Cer 18:1;O2/22:3

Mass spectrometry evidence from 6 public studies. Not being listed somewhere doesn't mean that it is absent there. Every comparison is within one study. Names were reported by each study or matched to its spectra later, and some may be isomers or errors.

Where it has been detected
* liver (Mus musculus); 2 studies
* esophagus (Homo sapiens); 1 study
* blood serum (Mus musculus); 1 study
* liver tumor (Mus musculus); 1 study
* brain (Mus musculus); 1 study

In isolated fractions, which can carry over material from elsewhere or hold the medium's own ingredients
* SH-SY5Y cells, endolysosomes (Homo sapiens); 1 study

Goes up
* high-fat diet vs chow diet, both with plain water, in serum of adult male C57BL/6 mice: 2x (n=11)
* esophageal adenocarcinoma vs healthy normal esophagus, in esophageal biopsy tissue from patients: 3.1x (n=10)
* alpha-eleostearic acid (50 uM, 24 h) vs vehicle, in RPMI, in mouse pancreatic ductal adenocarcinoma mPDAC1 cells cultured in RPMI: quantified only in RPMI a-ESA (n=3)
* alpha-eleostearic acid (50 uM, 24 h) vs vehicle, in TIFM, in mouse pancreatic ductal adenocarcinoma mPDAC1 cells cultured in tumor interstitial fluid medium (TIFM): quantified only in TIFM a-ESA (n=3)
* alpha-eleostearic acid (50 uM, 24 h) vs vehicle, in TIFM plus arginine, in mouse pancreatic ductal adenocarcinoma mPDAC1 cells cultured in TIFM supplemented with arginine (1.149 mM): quantified only in TIFM+Arg a-ESA (n=3)
* tung oil-BSA vs fatty acid-free BSA, cells in TIFM, in mouse mPDAC1 pancreatic cancer cells cultured in TIFM (tumor interstitial fluid medium): quantified only in TIFM tung oil (n=3)